== Infant serum proteins at 12 months compared with 3 months of age in humans ==

Serum was collected from the same infants at 3 and 12 months of age. These infants carried genetic susceptibility to type 1 diabetes and were weaned to either extensively hydrolyzed or regular formula. Over this period infants switch from fetal to adult hemoglobin, lose maternally transferred IgG, and build up their own antibody repertoire.

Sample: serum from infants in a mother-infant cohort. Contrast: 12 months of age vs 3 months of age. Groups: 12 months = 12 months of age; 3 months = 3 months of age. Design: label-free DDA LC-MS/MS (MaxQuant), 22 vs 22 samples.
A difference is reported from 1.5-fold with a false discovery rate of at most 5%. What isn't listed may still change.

Of 411 proteins tested, 46 were higher and 40 lower in “12 months” than in “3 months”.

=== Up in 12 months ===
CFHR5: 3.7×, 14/15 agree; IGKV1-8/IGKV1-9: 2.5×, 21/22 agree; IGLV4-69: 2.4×, 21/22 agree; PON3: 2.3×, 17/21 agree; IGLV5-37: 2.3×, 13/15 agree; IGHD: 2.2×, 15/19 agree; IGHV3-20: 2.2×, 10/14 agree; IGHV3-43: 2.1×, 18/19 agree; IGHV1-24: 2.1×, 18/22 agree; IGHV3-49: 2.1×, 20/22 agree; IGHA1: 2×, 21/22 agree; IGHV1-58: 2×, 19/20 agree; APOC4: 1.9×, 13/15 agree; PRG4: 1.9×, 20/22 agree; LPA: 1.9×, 14/20 agree; IGHV3-73/IGHV3-49: 1.9×, 20/22 agree; IGLV9-49: 1.9×, 18/22 agree; FETUB: 1.9×, 20/22 agree; IGHV1-69-2/IGHV1-3: 1.9×, 20/22 agree; IGKV1-5: 1.9×, 19/22 agree; IGHV3-23/IGHV3-74/IGHV3-66: 1.8×, 19/22 agree; CFHR4: 1.8×, 9/10 agree; IGHV2-26: 1.8×, 19/22 agree; IGKV1D-13: 1.7×, 11/15 agree; IGHV5-51: 1.7×, 18/22 agree; IGLV4-60: 1.7×, 14/15 agree; IGKV2D-29/IGKV2D-26/IGKV2-24: 1.7×, 19/22 agree; IGLV3-10: 1.7×, 18/22 agree; IGHV1-3: 1.7×, 13/18 agree; IGKV3D-11: 1.7×, 17/22 agree.
IGKV3D-15: 1.7×, 18/22 agree; PCYOX1: 1.7×, 18/22 agree; IGLV2-18: 1.7×, 16/21 agree; IGHV3-72: 1.6×, 17/22 agree; IGHV3-21/IGHV3-43/IGHV3-20: 1.6×, 18/22 agree; IGHV1-18: 1.6×, 17/22 agree; IGLV3-9: 1.6×, 18/22 agree; IGLV8-61: 1.6×, 14/17 agree; HBB: 1.6×, 16/22 agree; IGLV7-46: 1.6×, 21/22 agree; PROC: 1.6×, 17/22 agree; IGLV5-45: 1.6×, 14/18 agree; IGHV4-61/IGHV4-4/IGHV4-31: 1.5×, 21/22 agree; IGHV3-15: 1.5×, 21/22 agree; HBD/HBB: 1.5×, 16/22 agree; IGLV3-16: 1.5×, 17/22 agree.

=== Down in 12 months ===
HBG1/HBG2: 12×, 22/22 agree; HBG2: 11×, 20/20 agree; IGF2R: 3.9×, 3/3 agree; PI16: 3.4×, 22/22 agree; NID1: 2.9×, 21/22 agree; CTSD: 2.8×, 14/15 agree; APMAP: 2.8×, 21/22 agree; COL1A2: 2.7×, 10/10 agree; ADIPOQ: 2.6×, 22/22 agree; COL1A1: 2.6×, 21/22 agree; GGH: 2.5×, 22/22 agree; POSTN: 2.5×, 20/22 agree; COL6A3: 2.5×, 21/22 agree; HSPG2: 2.5×, 17/22 agree; ITGB1: 2.5×, 20/22 agree; VCAM1: 2.5×, 22/22 agree; ITGA2: 2.2×, 17/17 agree; FCGBP: 2.2×, 21/22 agree.
CD93: 2.1×, 17/20 agree; IGFBP4: 2.1×, 18/18 agree; IGFBP2: 2.1×, 19/22 agree; VASN: 2.1×, 22/22 agree; COL6A1: 1.9×, 18/21 agree; FSTL1: 1.9×, 4/4 agree; CDH5: 1.8×, 22/22 agree; CDH1: 1.7×, 10/12 agree; RNASE1: 1.7×, 11/13 agree; COL11A2: 1.7×, 13/14 agree; ICAM1: 1.6×, 10/14 agree; PIGR: 1.6×, 17/22 agree; VWF: 1.6×, 18/22 agree; LYZ: 1.6×, 18/22 agree; SERPINA11: 1.5×, 15/18 agree; IGHG2: 1.5×, 19/22 agree; SERPINA5: 1.5×, 18/22 agree; MMRN1: 1.5×, 16/22 agree.
CST3: 1.5×, 16/22 agree; TGFBI: 1.5×, 21/22 agree; CFD: 1.5×, 19/22 agree.

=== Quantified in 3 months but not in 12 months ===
HBE1/HBG1/HBG2: 18/22 replicates.

Many immunoglobulin variable regions rise, along with IgA and IgD, reflecting the infant's maturing antibody production. Fetal hemoglobin gamma chains fall about ten-fold while adult beta globin rises, tracking the hemoglobin switch. Collagens, periostin, IGF-binding proteins and adhesion molecules decline, consistent with slowing growth and tissue remodelling.